## PC 18:1_20:5

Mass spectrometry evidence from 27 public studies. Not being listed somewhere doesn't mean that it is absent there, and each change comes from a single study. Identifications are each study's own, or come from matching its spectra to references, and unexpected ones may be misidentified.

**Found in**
blood plasma (Homo sapiens); 2 studies
MDA-MB-231 cells (Homo sapiens); 2 studies
Hep3B cells (Homo sapiens); 2 studies
liver (Mus musculus); 2 studies
right ventricle (Ovis aries); 2 studies
17CM98 cells (Canis lupus familiaris); 1 study
Abram cells (Canis lupus familiaris); 1 study
Angus cells (Canis lupus familiaris); 1 study
Bliley cells (Canis lupus familiaris); 1 study
C2 cells (Canis lupus familiaris); 1 study
CML10C2 cells (Canis lupus familiaris); 1 study
CML6M cells (Canis lupus familiaris); 1 study
CMT12 cells (Canis lupus familiaris); 1 study
CMT27 cells (Canis lupus familiaris); 1 study
CTAC cells (Canis lupus familiaris); 1 study
Cindy-HSA cells (Canis lupus familiaris); 1 study
D17 cells (Canis lupus familiaris); 1 study
DH82 cells (Canis lupus familiaris); 1 study
Den-HSA cells (Canis lupus familiaris); 1 study
Gracie cells (Canis lupus familiaris); 1 study
HMPOS cells (Canis lupus familiaris); 1 study
Kinsey cells (Canis lupus familiaris); 1 study
McKinley cells (Canis lupus familiaris); 1 study
Moresco cells (Canis lupus familiaris); 1 study
Nike cells (Canis lupus familiaris); 1 study
OS24 cells (Canis lupus familiaris); 1 study
OSA8 cells (Canis lupus familiaris); 1 study
PARKS cells (Canis lupus familiaris); 1 study
SB cells (Canis lupus familiaris); 1 study
STSA-1 cells (Canis lupus familiaris); 1 study
Tyler1 cells (Canis lupus familiaris); 1 study
Tyler2 cells (Canis lupus familiaris); 1 study
Yamane cells (Canis lupus familiaris); 1 study
skeletal muscle (Danio rerio); 1 study
HEK293 cells (Homo sapiens); 1 study
tongue (Homo sapiens); 1 study
dedifferentiated liposarcoma cells (Homo sapiens); 1 study
A375 cells (Homo sapiens); 1 study
U2OS cells (Homo sapiens); 1 study
MCF-7 cells (Homo sapiens); 1 study
T-47D cells (Homo sapiens); 1 study
A549 cells (Homo sapiens); 1 study
MCF10A cells (Homo sapiens); 1 study
white adipose tissue (Homo sapiens); 1 study
liver (Macaca fascicularis); 1 study
blood serum (Macaca fascicularis); 1 study
hepatic portal vein serum (Macaca fascicularis); 1 study
C2C12 cells (Mus musculus); 1 study
adrenal gland (Mus musculus); 1 study
small intestine (Mus musculus); 1 study
white adipose tissue (Mus musculus); 1 study
bone marrow-derived macrophages (Mus musculus); 1 study
embryonic fibroblasts (Mus musculus); 1 study
KPC cells (Mus musculus); 1 study
CD8+ T cells (Mus musculus); 1 study
spleen (Myotis lucifugus); 1 study
spleen (Myotis lucifugus with Pseudogymnoascus destructans); 1 study
white adipose tissue (Myotis lucifugus); 1 study
optic chiasm (Xenopus laevis); 1 study
optic tectum (Xenopus laevis); 1 study

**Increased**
bone marrow-derived macrophages from male C57BL/6J mice; TLR4 ligand (48 h) vs untreated: 1.6× (n=4)
bone marrow-derived macrophages differentiated in culture from C57BL/6J mice; TLR3 ligand (24 h) vs untreated: 1.5× (n=4)
bone marrow-derived macrophages from C57BL/6J mice; TLR3 ligand (48 h) vs untreated: 1.6× (n=4)
bone marrow-derived macrophages from C57BL/6J mice, wild-type; interferon-beta vs untreated: 1.9× (n=4)
bone marrow-derived macrophages from C57BL/6J mice, wild-type; interferon-gamma vs untreated: 1.8× (n=4)
bone marrow-derived macrophages from C57BL/6J mice, wild-type; TLR3 ligand vs untreated: 2.1× (n=4)
liver of adult male mice; chronic 10% CCl4 vs olive oil control: 2.1× (n=6)
liver of adult male mice; acute 1% CCl4 vs olive oil control: 1.9× (n=6)
liver of adult male mice; acute 5% CCl4 vs olive oil control: 2× (n=6)
human MCF-7 breast cancer cells; giredestrant (7 days) vs DMSO: 1.6× (n=4)
human MCF-7 breast cancer cells; giredestrant (14 days) vs DMSO: 1.8× (n=4)
human MCF-7 breast cancer cells; giredestrant (1 nM, 7 days) vs DMSO: 1.5× (n=4)
human T-47D breast cancer cells; giredestrant (1 nM, 7 days) vs DMSO: 2.2× (n=4)
human T-47D breast cancer cells; giredestrant plus palbociclib (7 days) vs DMSO: 2.2× (n=4)

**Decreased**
activated OT-I CD8+ T cells from mice expanded in culture; phosphoethanolamine (1 day) vs control medium: 1.6× (n=5)
activated OT-I CD8+ T cells from mice expanded in culture; phosphoethanolamine (3 days) vs control medium: 1.7× (n=5)
activated OT-I CD8+ T cells from mice expanded in culture; phosphoethanolamine (5 days) vs control medium: 1.8× (n=5)
human MCF-10A mammary epithelial cells; omega-6/omega-3 ratio 10:1 vs 1:1 supplementation, in wild-type cells: 3× (n=5)
human MCF-10A mammary epithelial cells; omega-6/omega-3 ratio 10:1 vs 1:1 supplementation, in PIK3CA H1047R/+ cells: 1600× (n=5)
human MDA-MB-231 breast cancer cells; 1 µM complex 1 (2 h) vs DMSO: 1.5× (n=3)
human MDA-MB-231 breast cancer cells; 3 µM complex 1 (2 h) vs DMSO: 1.9× (n=3)
human MDA-MB-231 breast cancer cells; 10 µM complex 1 (2 h) vs DMSO: 2.5× (n=3)
human MDA-MB-231 breast cancer cells; 3 µM complex 2 (2 h) vs DMSO: 2.1× (n=3)
human MDA-MB-231 breast cancer cells; 10 µM complex 2 (2 h) vs DMSO: 2× (n=3)